## SNTA1 (Syntrophin alpha 1) in Macaca fascicularis

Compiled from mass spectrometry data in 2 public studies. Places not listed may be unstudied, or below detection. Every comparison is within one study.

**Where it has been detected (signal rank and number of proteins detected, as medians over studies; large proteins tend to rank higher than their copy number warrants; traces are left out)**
- spinal cord | no. 870 of 5200 (1 study)
- cerebral cortex | no. 1400 of 5300 (1 study)

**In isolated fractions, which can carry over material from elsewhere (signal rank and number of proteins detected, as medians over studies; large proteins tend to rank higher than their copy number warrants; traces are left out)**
- cerebral cortex, synaptosomes | no. 870 of 7900 (1 study)